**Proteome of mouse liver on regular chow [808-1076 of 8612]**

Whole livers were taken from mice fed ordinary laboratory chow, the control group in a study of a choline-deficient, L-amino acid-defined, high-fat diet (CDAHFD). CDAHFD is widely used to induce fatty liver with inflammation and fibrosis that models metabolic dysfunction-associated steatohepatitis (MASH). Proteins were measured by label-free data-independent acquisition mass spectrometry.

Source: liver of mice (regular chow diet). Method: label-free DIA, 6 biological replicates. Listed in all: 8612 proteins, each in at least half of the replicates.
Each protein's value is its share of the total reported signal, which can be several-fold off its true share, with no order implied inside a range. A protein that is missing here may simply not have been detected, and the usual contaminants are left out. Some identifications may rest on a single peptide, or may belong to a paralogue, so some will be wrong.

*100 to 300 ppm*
Acetoacetyl-CoA synthetase (Aacs); Bile salt export pump (Abcb11); sn-1-specific diacylglycerol lipase ABHD11 (Abhd11); Acyl-CoA dehydrogenase family member 10 (Acad10); Short/branched chain specific acyl-CoA dehydrogenase, mitochondrial (Acadsb); Acyl-coenzyme A thioesterase 13 (Acot13); Acyl-coenzyme A synthetase ACSM3, mitochondrial (Acsm3); Alpha-actinin-1 (Actn1); Aminoacylase-1 (Acy1); Alcohol dehydrogenase class-3 (Adh5); Hydroxyacid-oxoacid transhydrogenase, mitochondrial (Adhfe1).
Activator of 90 kDa heat shock protein ATPase homolog 1 (Ahsa1); Adenylate kinase 4, mitochondrial (Ak4); Aldo-keto reductase family 1 member B1 (Akr1b1); Annexin A7 (Anxa7); AP-2 complex subunit alpha-2 (Ap2a2); AP-2 complex subunit mu (Ap2m1); Acylamino-acid-releasing enzyme (Apeh); Beta-2-glycoprotein 1 (Apoh); Actin-related protein 2/3 complex subunit 5 (Arpc5); ATPase family AAA domain-containing protein 3A (Atad3a); Copper transport protein ATOX1 (Atox1).
Phospholipid-transporting ATPase 11C (Atp11c); Sodium/potassium-transporting ATPase subunit beta-1 (Atp1b1); Sarcoplasmic/endoplasmic reticulum calcium ATPase 2 (Atp2a2); ATP synthase F(0) complex subunit k, mitochondrial (Atp5mk); V-type proton ATPase subunit d 1 (Atp6v0d1); Methylglutaconyl-CoA hydratase, mitochondrial (Auh); Zinc-alpha-2-glycoprotein (Azgp1); B-cell receptor-associated protein 31 (Bcap31); 2-oxoisovalerate dehydrogenase subunit beta, mitochondrial (Bckdhb); Bleomycin hydrolase (Blmh); 3'(2'),5'-bisphosphate nucleotidase 1 (Bpnt1).
Complement C5 (C5); Carbonic anhydrase 5A, mitochondrial (Ca5a); Calumenin (Calu); Cullin-associated NEDD8-dissociated protein 1 (Cand1); F-actin-capping protein subunit beta (Capzb); Copper chaperone for superoxide dismutase (Ccs); Carboxylesterase 1E (Ces1e); Coiled-coil-helix-coiled-coil-helix domain-containing protein 2 (Chchd2); ATP-dependent Clp protease proteolytic subunit, mitochondrial (Clpp); Clustered mitochondria protein homolog (Cluh); Cytosolic non-specific dipeptidase (Cndp2).
Protein canopy homolog 2 (Cnpy2); Collagen alpha-2(VI) chain (Col6a2); Coatomer subunit alpha (Copa); Coatomer subunit beta (Copb1); Coatomer subunit zeta-1 (Copz1); Atypical kinase COQ8A, mitochondrial (Coq8a); Ubiquinone biosynthesis protein COQ9, mitochondrial (Coq9); Cytochrome c oxidase subunit 6A1, mitochondrial (Cox6a1); Peroxisomal carnitine O-octanoyltransferase (Crot); Catenin alpha-1 (Ctnna1); 7-alpha-hydroxycholest-4-en-3-one 12-alpha-hydroxylase (Cyp8b1).
L-xylulose reductase (Dcxr); ATP-dependent RNA helicase DDX1 (Ddx1); D-glutamate cyclase, mitochondrial (Dglucy); 7-dehydrocholesterol reductase (Dhcr7); Dihydrolipoyllysine-residue acetyltransferase component of pyruvate dehydrogenase complex, mitochondrial (Dlat); DnaJ homolog subfamily B member 11 (Dnajb11); Dipeptidyl peptidase 3 (Dpp3); Delta(3,5)-Delta(2,4)-dienoyl-CoA isomerase, mitochondrial (Ech1); Enoyl-CoA hydratase domain-containing protein 3, mitochondrial (Echdc3); Endothelial differentiation-related factor 1 (Edf1); EH domain-containing protein 1 (Ehd1).
Eukaryotic translation initiation factor 3 subunit A (Eif3a); Eukaryotic translation initiation factor 3 subunit B (Eif3b); Eukaryotic translation initiation factor 3 subunit C (Eif3c); Eukaryotic translation initiation factor 3 subunit D (Eif3d); Eukaryotic translation initiation factor 3 subunit E (Eif3e); Eukaryotic translation initiation factor 3 subunit F (Eif3f); Eukaryotic translation initiation factor 3 subunit K (Eif3k); Eukaryotic translation initiation factor 4H (Eif4h); Eukaryotic translation initiation factor 5 (Eif5); Eukaryotic translation initiation factor 6 (Eif6); Endonuclease G, mitochondrial (Endog).
Endoplasmic reticulum resident protein 29 (Erp29); Endoplasmic reticulum resident protein 44 (Erp44); RNA-binding protein EWS (Ewsr1); Fatty-acid amide hydrolase 1 (Faah); Constitutive coactivator of PPAR-gamma-like protein 1 (FAM120A); Protein FAM136A (Fam136a); Protein FAM162A (Fam162a); Phenylalanine--tRNA ligase beta subunit (Farsb); Ferrochelatase, mitochondrial (Fech); Mitochondrial fission 1 protein (Fis1); Peptidyl-prolyl cis-trans isomerase FKBP4 (Fkbp4).
Fibronectin (Fn1); Phospholemman (Fxyd1); Glucokinase regulatory protein (Gckr); Rab GDP dissociation inhibitor alpha (Gdi1); Glycine dehydrogenase (decarboxylating), mitochondrial (Gldc); Glyoxalase domain-containing protein 4 (Glod4); Glutaredoxin-3 (Glrx3); Glycerate kinase (Glyctk); Glycerol-3-phosphate acyltransferase 1, mitochondrial (Gpam); Gephyrin (Gphn); Glutathione S-transferase A4 (Gsta4).
Glutathione S-transferase Mu 7 (Gstm7); Glutathione S-transferase theta-2 (Gstt2); Histone H1.5 (H1-5); H-2 class I histocompatibility antigen, K-B alpha chain (H2-K1); Heterogeneous nuclear ribonucleoproteins C1/C2 (Hnrnpc); Heterogeneous nuclear ribonucleoprotein F (Hnrnpf); Heterogeneous nuclear ribonucleoprotein L (Hnrnpl); Hypoxanthine-guanine phosphoribosyltransferase (Hprt1); Estradiol 17-beta-dehydrogenase 11 (Hsd17b11); Isoleucine--tRNA ligase, cytoplasmic (Iars1); GTP-binding protein (Ifi47).
Inositol monophosphatase 1 (Impa1); Isochorismatase domain-containing protein 1 (Isoc1); Lysine--tRNA ligase (Kars1); Importin subunit beta-1 (Kpnb1); L-2-hydroxyglutarate dehydrogenase, mitochondrial (L2hgdh); Lysosome-associated membrane glycoprotein 1 (Lamp1); Mitochondrial proton/calcium exchanger protein (Letm1); Prelamin-A/C (Lmna); Leukotriene A-4 hydrolase (Lta4h); Core histone macro-H2A.1 (Macroh2a1); Protein MAL2 (Mal2).
Methylcrotonoyl-CoA carboxylase subunit alpha, mitochondrial (Mccc1); Transport and Golgi organization protein 1 homolog (Mia3); Protein MIX23 (Mix23); Malonyl-CoA decarboxylase, mitochondrial (Mlycd); Protein LYRIC (Mtdh); Major urinary protein 17 (Mup17); Major vault protein (Mvp); Myeloid-derived growth factor (Mydgf); Unconventional myosin-Ic (Myo1c); Nicotinamide phosphoribosyltransferase (Nampt); Nicotinate phosphoribosyltransferase (Naprt).
NAD(P)H-hydrate epimerase (Naxe); NADH dehydrogenase [ubiquinone] 1 alpha subcomplex subunit 11 (Ndufa11); NADH dehydrogenase [ubiquinone] 1 alpha subcomplex subunit 12 (Ndufa12); NADH dehydrogenase [ubiquinone] 1 alpha subcomplex subunit 5 (Ndufa5); NADH dehydrogenase [ubiquinone] 1 alpha subcomplex subunit 6 (Ndufa6); NADH dehydrogenase [ubiquinone] 1 beta subcomplex subunit 8, mitochondrial (Ndufb8); Deaminated glutathione amidase (Nit1); Nucleoside diphosphate kinase 6 (Nme6); 5-oxoprolinase (Oplah); Pyridoxal kinase (Pdxk); Na(+)/H(+) exchange regulatory cofactor NHE-RF3 (Pdzk1).
6-phosphogluconolactonase (Pgls); Glycerol-3-phosphate phosphatase (Pgp); Polymeric immunoglobulin receptor (Pigr); Plasminogen (Plg); N-fatty-acyl-amino acid synthase/hydrolase PM20D1 (Pm20d1); Phosphomannomutase 2 (Pmm2); Peptidyl-prolyl cis-trans isomerase D (Ppid); Peptidyl-prolyl cis-trans isomerase F, mitochondrial (Ppif); Serine/threonine-protein phosphatase 2A 65 kDa regulatory subunit A alpha isoform (Ppp2r1a); Guanine nucleotide-exchange factor SEC12 (Preb); Hydroxyproline dehydrogenase (Prodh2).
Peroxiredoxin-like 2A (Prxl2a); Proteasome subunit alpha type-1 (Psma1); Proteasome subunit alpha type-5 (Psma5); Proteasome subunit beta type-4 (Psmb4); 26S proteasome regulatory subunit 10B (Psmc6); 26S proteasome non-ATPase regulatory subunit 11 (Psmd11); 26S proteasome non-ATPase regulatory subunit 3 (Psmd3); 26S proteasome non-ATPase regulatory subunit 4 (Psmd4); Polypyrimidine tract-binding protein 1 (Ptbp1); N-acetyltaurine hydrolase (Pter); Prostaglandin reductase-3 (Ptgr3).
Peptidyl-tRNA hydrolase 2, mitochondrial (Ptrh2); Transcriptional activator protein Pur-alpha (Pura); Pyrroline-5-carboxylate reductase 3 (Pycr3); Protein C19orf12 homolog (Q8WUR0); Ras-related protein Rab-18 (Rab18); Ras-related protein Rab-32 (Rab32); Retinol-binding protein 4 (Rbp4); Retinol dehydrogenase 11 (Rdh11); Ribonuclease inhibitor (Rnh1); Aminopeptidase B (Rnpep); Large ribosomal subunit protein eL31 (Rpl31).
Large ribosomal subunit protein eL33 (Rpl35a); RNA-splicing ligase RtcB homolog (Rtcb); Serine--tRNA ligase, cytoplasmic (Sars1); Lysosome membrane protein 2 (Scarb2); Acyl-CoA desaturase 1 (Scd1); Protein SEC13 homolog (Sec13); Vesicle-trafficking protein SEC22b (Sec22b); Protein transport protein Sec31A (Sec31a); Selenide, water dikinase 2 (Sephs2); SERPINE1 mRNA-binding protein 1 (Serbp1); Antithrombin-III (Serpinc1).
Protein SET (Set); Splicing factor, proline- and glutamine-rich (Sfpq); Adapter Sh3bgrl (Sh3bgrl); S-phase kinase-associated protein 1 (Skp1); Solute carrier family 22 member 27 (Slc22a27); Predicted gene, EG434674 (Slc22a28); Small nuclear ribonucleoprotein Sm D3 (Snrpd3); Spectrin alpha chain, non-erythrocytic 1 (Sptan1); Serine/arginine-rich splicing factor 1 (Srsf1); Transmembrane emp24 domain-containing protein 5 (Tmed5); Mitochondrial import receptor subunit TOM22 homolog (Tomm22).
Ubiquitin recognition factor in ER-associated degradation protein 1 (Ufd1); UDP-glucuronosyltransferase (Ugt1a5); Uridine 5'-monophosphate synthase (Umps); Cytochrome b-c1 complex subunit 9 (Uqcr10); Cytochrome b-c1 complex subunit Rieske, mitochondrial (Uqcrfs1); General vesicular transport factor p115 (Uso1); Valine--tRNA ligase (Vars1); Vacuolar protein sorting-associated protein 26A (Vps26a); Vacuolar protein sorting-associated protein 35 (Vps35); von Willebrand factor A domain-containing protein 5A (Vwa5a); von Willebrand factor A domain-containing protein 8 (Vwa8).
WD repeat-containing protein 1 (Wdr1); Xylulose kinase (Xylb); 14-3-3 protein beta/alpha (Ywhab); 14-3-3 protein theta (Ywhaq).

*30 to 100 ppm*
All-trans-retinol dehydrogenase [NAD(+)] ADH4 (Adh4); Annexin A4 (Anxa4); Actin-related protein 2/3 complex subunit 5-like protein (Arpc5l); Asialoglycoprotein receptor 2 (Asgr2); Outer mitochondrial transmembrane helix translocase (Atad1); 3-oxoacyl-[acyl-carrier-protein] reductase (Cbr4); Clathrin light chain B (Cltb); Cytidine monophosphate-N-acetylneuraminic acid hydroxylase (Cmah); Coatomer subunit epsilon (Cope); Copine-3 (Cpne3); Cysteine-rich protein 2 (Crip2); Cytochrome P450 2C37 (Cyp2c37); Leukotriene-B4 omega-hydroxylase 3 (Cyp4f14); DNA damage-binding protein 1 (Ddb1); 3-beta-hydroxysteroid-Delta(8),Delta(7)-isomerase (Ebp); Eukaryotic translation initiation factor 2 subunit 1 (Eif2s1); Acyl-CoA 6-desaturase (Fads2); Oxaloacetate tautomerase Fahd2a, mitochondrial (Fahd2a); Peptidyl-prolyl cis-trans isomerase FKBP3 (Fkbp3); Ferritin light chain 1 (Ftl1); RNA-binding protein FUS (Fus); Bifunctional UDP-N-acetylglucosamine 2-epimerase/N-acetylmannosamine kinase (Gne); Glycerol-3-phosphate dehydrogenase, mitochondrial (Gpd2); GrpE protein homolog 1, mitochondrial (Grpel1); H-2 class I histocompatibility antigen, L-D alpha chain (H2-L); Heterogeneous nuclear ribonucleoprotein H (Hnrnph1).
Histidine-rich glycoprotein (Hrg); Hydroxylysine kinase (Hykk); Insulin-degrading enzyme (Ide); Immunity-related GTPase family M protein 1 (Irgm1); Ubiquitin-like protein ISG15 (Isg15); Lon protease homolog 2, peroxisomal (Lonp2); Malectin (Mlec); Arylamine N-acetyltransferase 2 (Nat2); BOS complex subunit NCLN (Ncln); Acyl carrier protein, mitochondrial (Ndufab1); Phosphatidylcholine transfer protein (Pctp); Prolyl endopeptidase (Prep); Ribose-phosphate pyrophosphokinase 2 (Prps2); Proteasome subunit beta type-5 (Psmb5); Large ribosomal subunit protein eL18 (Rpl18); Large ribosomal subunit protein eL32 (Rpl32); Small ribosomal subunit protein eS27 (Rps27); Scavenger receptor class B member 1 (Scarb1); Retinoid-inducible serine carboxypeptidase (Scpep1); Sec24 related gene family, member D (S. cerevisiae) (Sec24d); Mitochondrial dicarboxylate carrier (Slc25a10); Sorting nexin-3 (Snx3); Signal peptidase complex subunit 2 (Spcs2); Tubulin-specific chaperone A (Tbca); Transmembrane protein 19 (Tmem19); Transmembrane protein 205 (Tmem205).
Ubiquitin-conjugating enzyme E2 K (Ube2k); Cytochrome b-c1 complex subunit 8 (Uqcrq); 5-hydroxyisourate hydrolase (Urah); Ubiquitin carboxyl-terminal hydrolase 5 (Usp5).